# Canis lupus CD2AP – CD2 associated protein [A0A5F4C6Q9]

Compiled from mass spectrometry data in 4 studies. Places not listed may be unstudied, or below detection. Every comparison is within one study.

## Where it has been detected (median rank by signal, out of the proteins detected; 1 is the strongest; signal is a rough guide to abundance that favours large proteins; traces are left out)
endothelial colony-forming cells: rank 1200 of 7200 (1 study)

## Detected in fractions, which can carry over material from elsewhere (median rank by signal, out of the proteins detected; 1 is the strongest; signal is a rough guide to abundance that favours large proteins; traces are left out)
dog uterine stromal cells, extracellular vesicles: rank 440 of 2200 (1 study)
jejunum, mucus: rank 1000 of 3500 (1 study)

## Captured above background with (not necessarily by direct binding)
BirA*-Afadin fusions vs BirA* alone [streptavidin pull-downs of biotinylated proteins from MDCK T23 cells]: 17x (n=2)